== LEMD2 LEM domain nuclear envelope protein 2 in Felis catus [M3W3S6] ==

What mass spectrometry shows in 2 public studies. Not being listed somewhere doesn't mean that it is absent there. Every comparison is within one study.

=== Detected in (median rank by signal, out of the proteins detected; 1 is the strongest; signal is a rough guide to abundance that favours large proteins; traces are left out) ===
* connective tissue | #520 of 1800 (1 study)
* skeletal muscle | #710 of 2100 (1 study)
* oocytes | #1700 of 3200 (1 study)